Hordeum vulgare A0A287RUW1, Proteasome subunit beta

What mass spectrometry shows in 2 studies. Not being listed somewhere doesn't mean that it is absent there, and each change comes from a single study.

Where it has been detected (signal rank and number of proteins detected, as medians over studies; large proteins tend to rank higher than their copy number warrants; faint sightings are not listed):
* root; rank 460 of 1900 (1 study)
* shoot; rank 510 of 1800 (1 study)
* root tip; rank 1300 of 3900 (1 study)